Title: Enterococcus faecalis tyrS1 (Tyrosine--tRNA ligase 1) [P0DM33]

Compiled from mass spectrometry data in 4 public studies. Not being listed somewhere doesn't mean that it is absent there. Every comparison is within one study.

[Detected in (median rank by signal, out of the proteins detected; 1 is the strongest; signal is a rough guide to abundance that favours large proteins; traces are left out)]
- biofilm (Proteus mirabilis with Enterococcus faecalis): rank 39 of 5000 (1 study)
- cultured cells: rank 630 of 1700 (2 studies, 120 to 1100)

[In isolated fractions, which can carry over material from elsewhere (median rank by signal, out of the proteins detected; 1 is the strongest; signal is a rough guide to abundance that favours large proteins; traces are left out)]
- cultured cells, soluble fraction: rank 110 of 1500 (1 study)